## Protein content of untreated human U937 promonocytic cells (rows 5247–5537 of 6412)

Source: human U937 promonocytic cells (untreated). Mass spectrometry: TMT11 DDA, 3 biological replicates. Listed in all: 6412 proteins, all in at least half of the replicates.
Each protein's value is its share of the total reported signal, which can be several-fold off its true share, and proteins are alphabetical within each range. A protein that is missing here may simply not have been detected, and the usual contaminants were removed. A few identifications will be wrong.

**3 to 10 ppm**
• ABCA3, Phospholipid-transporting ATPase ABCA3 [Q99758]
• ABHD6, Monoacylglycerol lipase ABHD6 [Q9BV23]
• ABI2, Abl interactor 2 [Q9NYB9]
• ABLIM1, Actin-binding LIM protein 1 [O14639]
• ACAD8, Isobutyryl-CoA dehydrogenase, mitochondrial [Q9UKU7]
• ACD, Adrenocortical dysplasia protein homolog [Q96AP0]
• ADAM15, Disintegrin and metalloproteinase domain-containing protein 15 [Q13444]
• ADAT3, Probable inactive tRNA-specific adenosine deaminase-like protein 3 [Q96EY9]
• AGFG2, Arf-GAP domain and FG repeat-containing protein 2 [O95081]
• ALAS1, 5-aminolevulinate synthase, non-specific, mitochondrial [P13196]
• ALG11, GDP-Man:Man(3)GlcNAc(2)-PP-Dol alpha-1,2-mannosyltransferase [Q2TAA5]
• AMDHD2, N-acetylglucosamine-6-phosphate deacetylase [Q9Y303]
• AMFR, E3 ubiquitin-protein ligase AMFR [Q9UKV5]
• ANO10, Anoctamin-10 [Q9NW15]
• AP3B2, AP-3 complex subunit beta-2 [Q13367]
• APC, Adenomatous polyposis coli protein [P25054]
• ARFIP2, Arfaptin-2 [P53365]
• ARHGAP19, Rho GTPase-activating protein 19 [Q14CB8]
• ARL6, ADP-ribosylation factor-like protein 6 [Q9H0F7]
• ARSA, Arylsulfatase A [P15289]
• ASB6, Ankyrin repeat and SOCS box protein 6 [Q9NWX5]
• ATF7, Cyclic AMP-dependent transcription factor ATF-7 [P17544]
• ATG9A, Autophagy-related protein 9A [Q7Z3C6]
• ATP13A3, Polyamine-transporting ATPase 13A3 [Q9H7F0]
• ATPAF1, ATP synthase mitochondrial F1 complex assembly factor 1 [Q5TC12]
• AUH, Methylglutaconyl-CoA hydratase, mitochondrial [Q13825]
• AZGP1, Zinc-alpha-2-glycoprotein [P25311]
• BACH1, Transcription regulator protein BACH1 [O14867]
• BET1L, BET1-like protein [Q9NYM9]
• BLOC1S6, Biogenesis of lysosome-related organelles complex 1 subunit 6 [Q9UL45]
• C12orf57, Protein C10 [Q99622]
• C14orf119, Uncharacterized protein C14orf119 [Q9NWQ9]
• C1orf50, Uncharacterized protein C1orf50 [Q9BV19]
• C2orf49, Ashwin [Q9BVC5]
• CAB39L, Calcium-binding protein 39-like [Q9H9S4]
• CAMK2D, Calcium/calmodulin-dependent protein kinase type II subunit delta [Q13557]
• CCDC71L, Coiled-coil domain-containing protein 71L [Q8N9Z2]
• CCDC92, Coiled-coil domain-containing protein 92 [Q53HC0]
• CCNL2, Cyclin-L2 [Q96S94]
• CD58, Lymphocyte function-associated antigen 3 [P19256]
• CDK16, Cyclin-dependent kinase 16 [Q00536]
• CDK8, Cyclin-dependent kinase 8 [P49336]
• CDYL, Chromodomain Y-like protein [Q9Y232]
• CDYL2, Chromodomain Y-like protein 2 [Q8N8U2]
• CENATAC, Centrosomal AT-AC splicing factor [Q86UT8]
• CENPM, Centromere protein M [Q9NSP4]
• CENPN, Centromere protein N [Q96H22]
• CEP72, Centrosomal protein of 72 kDa [Q9P209]
• CEP83, Centrosomal protein of 83 kDa [Q9Y592]
• CERS5, Ceramide synthase 5 [Q8N5B7]
• CFAP44, Cilia- and flagella-associated protein 44 [Q96MT7]
• CHPF2, Chondroitin sulfate glucuronyltransferase [Q9P2E5]
• CIR1, Corepressor interacting with RBPJ 1 [Q86X95]
• CLCN3, H(+)/Cl(-) exchange transporter 3 [P51790]
• CLEC5A, C-type lectin domain family 5 member A [Q9NY25]
• CLK1, Dual specificity protein kinase CLK1 [P49759]
• CMC2, COX assembly mitochondrial protein 2 homolog [Q9NRP2]
• CRTC2, CREB-regulated transcription coactivator 2 [Q53ET0]
• CRYBG3, Very large A-kinase anchor protein [Q68DQ2]
• CSNK1E, Casein kinase I isoform epsilon [P49674]
• CSPP1, Centrosome and spindle pole-associated protein 1 [Q1MSJ5]
• CTNND1, Catenin delta-1 [O60716]
• CYP2S1, Cytochrome P450 2S1 [Q96SQ9]
• CYTH1, Cytohesin-1 [Q15438]
• DDHD1, Phospholipase DDHD1 [Q8NEL9]
• DDX31, ATP-dependent DNA helicase DDX31 [Q9H8H2]
• DGCR6, Protein DGCR6 [Q14129]
• DGKE, Diacylglycerol kinase epsilon [P52429]
• DHRS9, Dehydrogenase/reductase SDR family member 9 [Q9BPW9]
• DHX40, Probable ATP-dependent RNA helicase DHX40 [Q8IX18]
• DHX57, Putative ATP-dependent RNA helicase DHX57 [Q6P158]
• DNAJC5, DnaJ homolog subfamily C member 5 [Q9H3Z4]
• DPH6, Diphthine--ammonia ligase [Q7L8W6]
• DTNB, Dystrobrevin beta [O60941]
• DVL2, Segment polarity protein dishevelled homolog DVL-2 [O14641]
• DYNC1LI2, Cytoplasmic dynein 1 light intermediate chain 2 [O43237]
• EBP, 3-beta-hydroxysteroid-Delta(8),Delta(7)-isomerase [Q15125]
• EEPD1, Endonuclease/exonuclease/phosphatase family domain-containing protein 1 [Q7L9B9]
• EMILIN2, EMILIN-2 [Q9BXX0]
• ENGASE, Cytosolic endo-beta-N-acetylglucosaminidase [Q8NFI3]
• ENOSF1, Mitochondrial enolase superfamily member 1 [Q7L5Y1]
• ESCO2, N-acetyltransferase ESCO2 [Q56NI9]
• EVI5L, EVI5-like protein [Q96CN4]
• FAM78A, Protein FAM78A [Q5JUQ0]
• FBXO11, F-box only protein 11 [Q86XK2]
• FCGR2A, Low affinity immunoglobulin gamma Fc region receptor II-a [P12318]
• FDX2, Ferredoxin-2, mitochondrial [Q6P4F2]
• FKBPL, FK506-binding protein-like [Q9UIM3]
• FLCN, Folliculin [Q8NFG4]
• FOXO3, Forkhead box protein O3 [O43524]
• GAD1, Glutamate decarboxylase 1 [Q99259]
• GALT, Galactose-1-phosphate uridylyltransferase [P07902]
• GAPDHS, Glyceraldehyde-3-phosphate dehydrogenase, testis-specific [O14556]
• GIMAP1, GTPase IMAP family member 1 [Q8WWP7]
• GNPDA2, Glucosamine-6-phosphate deaminase 2 [Q8TDQ7]
• GOLM1, Golgi membrane protein 1 [Q8NBJ4]
• GON4L, GON-4-like protein [Q3T8J9]
• GPCPD1, Glycerophosphocholine phosphodiesterase GPCPD1 [Q9NPB8]
• GPHN, Gephyrin [Q9NQX3]
• GPR180, Integral membrane protein GPR180 [Q86V85]
• GPS2, G protein pathway suppressor 2 [Q13227]
• GSDMA, Gasdermin-A [Q96QA5]
• GXYLT1, Glucoside xylosyltransferase 1 [Q4G148]
• HACD4, Very-long-chain (3R)-3-hydroxyacyl-CoA dehydratase 4 [Q5VWC8]
• HAUS2, HAUS augmin-like complex subunit 2 [Q9NVX0]
• HDHD5, Haloacid dehalogenase-like hydrolase domain-containing 5 [Q9BXW7]
• HLA-H, Putative HLA class I histocompatibility antigen, alpha chain H [P01893]
• HOXA10, Homeobox protein Hox-A10 [P31260]
• IFI30, Gamma-interferon-inducible lysosomal thiol reductase [P13284]
• IFIT1, Antiviral innate immune response effector IFIT1 [P09914]
• IFNGR1, Interferon gamma receptor 1 [P15260]
• IFT25, Intraflagellar transport protein 25 homolog [Q9Y547]
• INO80, Chromatin-remodeling ATPase INO80 [Q9ULG1]
• INPP1, Inositol polyphosphate 1-phosphatase [P49441]
• INPP5K, Inositol polyphosphate 5-phosphatase K [Q9BT40]
• INSR, Insulin receptor [P06213]
• IQCB1, IQ calmodulin-binding motif-containing protein 1 [Q15051]
• ISCA2, Iron-sulfur cluster assembly 2 homolog, mitochondrial [Q86U28]
• ITGA6, Integrin alpha-6 [P23229]
• ITPK1, Inositol-tetrakisphosphate 1-kinase [Q13572]
• JADE2, E3 ubiquitin-protein ligase Jade-2 [Q9NQC1]
• JADE3, Protein Jade-3 [Q92613]
• JCAD, Junctional cadherin 5-associated protein [Q9P266]
• KCTD15, BTB/POZ domain-containing protein KCTD15 [Q96SI1]
• KDM2B, Lysine-specific demethylase 2B [Q8NHM5]
• KHK, Ketohexokinase [P50053]
• KLC2, Kinesin light chain 2 [Q9H0B6]
• KLHL11, Kelch-like protein 11 [Q9NVR0]
• KLHL18, Kelch-like protein 18 [O94889]
• LCMT2, tRNA wybutosine-synthesizing protein 4 [O60294]
• LDHC, L-lactate dehydrogenase C chain [P07864]
• LDLR, Low-density lipoprotein receptor [P01130]
• LIN9, Protein lin-9 homolog [Q5TKA1]
• LLGL1, Lethal(2) giant larvae protein homolog 1 [Q15334]
• LPGAT1, Acyl-CoA:lysophosphatidylglycerol acyltransferase 1 [Q92604]
• LXN, Latexin [Q9BS40]
• MAF1, Repressor of RNA polymerase III transcription MAF1 homolog [Q9H063]
• MANBA, Beta-mannosidase [O00462]
• MAP3K2, Mitogen-activated protein kinase kinase kinase 2 [Q9Y2U5]
• MAP3K20, Mitogen-activated protein kinase kinase kinase 20 [Q9NYL2]
• MAP4K5, Mitogen-activated protein kinase kinase kinase kinase 5 [Q9Y4K4]
• MAP7, Ensconsin [Q14244]
• MAPK9, Mitogen-activated protein kinase 9 [P45984]
• MARCHF5, E3 ubiquitin-protein ligase MARCHF5 [Q9NX47]
• MARK3, MAP/microtubule affinity-regulating kinase 3 [P27448]
• MDP1, Magnesium-dependent phosphatase 1 [Q86V88]
• MEF2C, Myocyte-specific enhancer factor 2C [Q06413]
• METTL26, Methyltransferase-like 26 [Q96S19]
• MFN1, Mitofusin-1 [Q8IWA4]
• MGAT1, Alpha-1,3-mannosyl-glycoprotein 2-beta-N-acetylglucosaminyltransferase [P26572]
• MID1IP1, Mid1-interacting protein 1 [Q9NPA3]
• MMRN2, Multimerin-2 [Q9H8L6]
• MRPL35, Large ribosomal subunit protein bL35m [Q9NZE8]
• MRS2, Magnesium transporter MRS2 homolog, mitochondrial [Q9HD23]
• MSL1, Male-specific lethal 1 homolog [Q68DK7]
• MT-ND5, NADH-ubiquinone oxidoreductase chain 5 [P03915]
• MTFMT, Methionyl-tRNA formyltransferase, mitochondrial [Q96DP5]
• MTIF3, Translation initiation factor IF-3, mitochondrial [Q9H2K0]
• MYBL2, Myb-related protein B [P10244]
• MYH7, Myosin-7 [P12883]
• N4BP2, NEDD4-binding protein 2 [Q86UW6]
• NAB2, NGFI-A-binding protein 2 [Q15742]
• NAGLU, Alpha-N-acetylglucosaminidase [P54802]
• NCOA7, Nuclear receptor coactivator 7 [Q8NI08]
• NFX1, Transcriptional repressor NF-X1 [Q12986]
• NKIRAS2, NF-kappa-B inhibitor-interacting Ras-like protein 2 [Q9NYR9]
• NLRX1, NLR family member X1 [Q86UT6]
• NME6, Nucleoside diphosphate kinase 6 [O75414]
• NQO2, Ribosyldihydronicotinamide dehydrogenase [quinone] [P16083]
• NUDT6, Nucleoside diphosphate-linked moiety X motif 6 [P53370]
• NXF3, Nuclear RNA export factor 3 [Q9H4D5]
• NXT2, NTF2-related export protein 2 [Q9NPJ8]
• OCC1, Overexpressed in colon carcinoma 1 protein [Q8TAD7]
• ODF2, Outer dense fiber protein 2 [Q5BJF6]
• OGFOD3, 2-oxoglutarate and iron-dependent oxygenase domain-containing protein 3 [Q6PK18]
• OSBPL2, Oxysterol-binding protein-related protein 2 [Q9H1P3]
• OSBPL7, Oxysterol-binding protein-related protein 7 [Q9BZF2]
• OXNAD1, Oxidoreductase NAD-binding domain-containing protein 1 [Q96HP4]
• PAFAH2, Platelet-activating factor acetylhydrolase 2, cytoplasmic [Q99487]
• PARS2, Probable proline--tRNA ligase, mitochondrial [Q7L3T8]
• PCBD1, Pterin-4-alpha-carbinolamine dehydratase [P61457]
• PDSS1, All trans-polyprenyl-diphosphate synthase PDSS1 [Q5T2R2]
• PHACTR4, Phosphatase and actin regulator 4 [Q8IZ21]
• PHF19, PHD finger protein 19 [Q5T6S3]
• PHF23, PHD finger protein 23 [Q9BUL5]
• PIAS1, E3 SUMO-protein ligase PIAS1 [O75925]
• PIP5K1A, Phosphatidylinositol 4-phosphate 5-kinase type-1 alpha [Q99755]
• PISD, Phosphatidylserine decarboxylase proenzyme, mitochondrial [Q9UG56]
• PITPNM1, Membrane-associated phosphatidylinositol transfer protein 1 [O00562]
• PLCL2, Inactive phospholipase C-like protein 2 [Q9UPR0]
• PMF1, Polyamine-modulated factor 1 [Q6P1K2]
• PNMA6E, Paraneoplastic antigen Ma6E [A0A0J9YXQ4]
• POLR2M, DNA-directed RNA polymerase II subunit GRINL1A [P0CAP2]
• POU2F1, POU domain, class 2, transcription factor 1 [P14859]
• PPP1R3D, Protein phosphatase 1 regulatory subunit 3D [O95685]
• PRKAR1B, cAMP-dependent protein kinase type I-beta regulatory subunit [P31321]
• PRUNE1, Exopolyphosphatase PRUNE1 [Q86TP1]
• PTPN18, Tyrosine-protein phosphatase non-receptor type 18 [Q99952]
• PTPRJ, Receptor-type tyrosine-protein phosphatase eta [Q12913]
• PYCR3, Pyrroline-5-carboxylate reductase 3 [Q53H96]
• QSOX1, Sulfhydryl oxidase 1 [O00391]
• RAB4B, Ras-related protein Rab-4B [P61018]
• RAB6C, Ras-related protein Rab-6C [Q9H0N0]
• RABAC1, Prenylated Rab acceptor protein 1 [Q9UI14]
• RAD51B, DNA repair protein RAD51 homolog 2 [O15315]
• RAI1, Retinoic acid-induced protein 1 [Q7Z5J4]
• RALGAPB, Ral GTPase-activating protein subunit beta [Q86X10]
• RBL1, Retinoblastoma-like protein 1 [P28749]
• RBL2, Retinoblastoma-like protein 2 [Q08999]
• RBM47, RNA-binding protein 47 [A0AV96]
• RFT1, Man(5)GlcNAc(2)-PP-dolichol translocation protein RFT1 [Q96AA3]
• RGL2, Ral guanine nucleotide dissociation stimulator-like 2 [O15211]
• RMI1, RecQ-mediated genome instability protein 1 [Q9H9A7]
• RNASE3, Eosinophil cationic protein [P12724]
• RPAP2, Putative RNA polymerase II subunit B1 CTD phosphatase RPAP2 [Q8IXW5]
• RPL39, Large ribosomal subunit protein eL39 [P62891]
• RXRA, Retinoic acid receptor RXR-alpha [P19793]
• RYBP, RING1 and YY1-binding protein [Q8N488]
• SCD5, Stearoyl-CoA desaturase 5 [Q86SK9]
• SDHAF3, Succinate dehydrogenase assembly factor 3, mitochondrial [Q9NRP4]
• SECISBP2L, Selenocysteine insertion sequence-binding protein 2-like [Q93073]
• SFMBT2, Scm-like with four MBT domains protein 2 [Q5VUG0]
• SHPK, Sedoheptulokinase [Q9UHJ6]
• SLC15A4, Solute carrier family 15 member 4 [Q8N697]
• SLC25A29, Mitochondrial basic amino acids transporter [Q8N8R3]
• SLC39A11, Zinc transporter ZIP11 [Q8N1S5]
• SMARCAL1, SWI/SNF-related matrix-associated actin-dependent regulator of chromatin subfamily A-like protein 1 [Q9NZC9]
• SMG7, Nonsense-mediated mRNA decay factor SMG7 [Q92540]
• SNX30, Sorting nexin-30 [Q5VWJ9]
• SNX4, Sorting nexin-4 [O95219]
• SNX9, Sorting nexin-9 [Q9Y5X1]
• SOS2, Son of sevenless homolog 2 [Q07890]
• SPATS2L, SPATS2-like protein [Q9NUQ6]
• SPTY2D1, Protein SPT2 homolog [Q68D10]
• STAT2, Signal transducer and activator of transcription 2 [P52630]
• STK38L, Serine/threonine-protein kinase 38-like [Q9Y2H1]
• SUN1, SUN domain-containing protein 1 [O94901]
• SVBP, Small vasohibin-binding protein [Q8N300]
• TAF1, Transcription initiation factor TFIID subunit 1 [P21675]
• TAF6L, TAF6-like RNA polymerase II p300/CBP-associated factor-associated factor 65 kDa subunit 6L [Q9Y6J9]
• TCF25, Ribosome quality control complex subunit TCF25 [Q9BQ70]
• TEPSIN, AP-4 complex accessory subunit Tepsin [Q96N21]
• TIMM10B, Mitochondrial import inner membrane translocase subunit Tim10 B [Q9Y5J6]
• TIMM17A, Mitochondrial import inner membrane translocase subunit Tim17-A [Q99595]
• TMC6, Transmembrane channel-like protein 6 [Q7Z403]
• TMED1, Transmembrane emp24 domain-containing protein 1 [Q13445]
• TMED5, Transmembrane emp24 domain-containing protein 5 [Q9Y3A6]
• TMEM165, Putative divalent cation/proton antiporter TMEM165 [Q9HC07]
• TMEM230, Transmembrane protein 230 [Q96A57]
• TMEM41B, Transmembrane protein 41B [Q5BJD5]
• TNFSF13B, Tumor necrosis factor ligand superfamily member 13B [Q9Y275]
• TRAM1, Translocating chain-associated membrane protein 1 [Q15629]
• TRAPPC10, Trafficking protein particle complex subunit 10 [P48553]
• TRIM44, Tripartite motif-containing protein 44 [Q96DX7]
• TRPM2, Transient receptor potential cation channel subfamily M member 2 [O94759]
• TRPV2, Transient receptor potential cation channel subfamily V member 2 [Q9Y5S1]
• TTC13, Tetratricopeptide repeat protein 13 [Q8NBP0]
• TTC9C, Tetratricopeptide repeat protein 9C [Q8N5M4]
• TTF1, Transcription termination factor 1 [Q15361]
• TWNK, Twinkle mtDNA helicase [Q96RR1]
• TXNIP, Thioredoxin-interacting protein [Q9H3M7]
• UACA, Uveal autoantigen with coiled-coil domains and ankyrin repeats [Q9BZF9]
• UBE3B, Ubiquitin-protein ligase E3B [Q7Z3V4]
• UBIAD1, UbiA prenyltransferase domain-containing protein 1 [Q9Y5Z9]
• UBQLN2, Ubiquilin-2 [Q9UHD9]
• UEVLD, Ubiquitin-conjugating enzyme E2 variant 3 [Q8IX04]
• UNC119, Protein unc-119 homolog A [Q13432]
• UXS1, UDP-glucuronic acid decarboxylase 1 [Q8NBZ7]
• VAV2, Guanine nucleotide exchange factor VAV2 [P52735]
• VLDLR, Very low-density lipoprotein receptor [P98155]
• VMP1, Vacuole membrane protein 1 [Q96GC9]
• VPS37B, Vacuolar protein sorting-associated protein 37B [Q9H9H4]
• WASHC2C, WASH complex subunit 2C [Q9Y4E1]
• WDR45, WD repeat domain phosphoinositide-interacting protein 4 [Q9Y484]
• WDR91, WD repeat-containing protein 91 [A4D1P6]
• YEATS2, YEATS domain-containing protein 2 [Q9ULM3]
• YIPF3, Protein YIPF3 [Q9GZM5]
• ZBTB11, Zinc finger and BTB domain-containing protein 11 [O95625]
• ZC3H12D, Probable ribonuclease ZC3H12D [A2A288]
• ZCCHC9, Zinc finger CCHC domain-containing protein 9 [Q8N567]
• ZDHHC20, Palmitoyltransferase ZDHHC20 [Q5W0Z9]
• ZNF280D, Zinc finger protein 280D [Q6N043]
• ZNF292, Zinc finger protein 292 [O60281]
• ZNF516, Zinc finger protein 516 [Q92618]
• ZNF618, Zinc finger protein 618 [Q5T7W0]
• ZNF629, Zinc finger protein 629 [Q9UEG4]
• ZNF644, Zinc finger protein 644 [Q9H582]
• ZNF687, Zinc finger protein 687 [Q8N1G0]
• ZNFX1, NFX1-type zinc finger-containing protein 1 [Q9P2E3]
• ZNHIT2, Zinc finger HIT domain-containing protein 2 [Q9UHR6]
• ZSWIM8, Zinc finger SWIM domain-containing protein 8 [A7E2V4]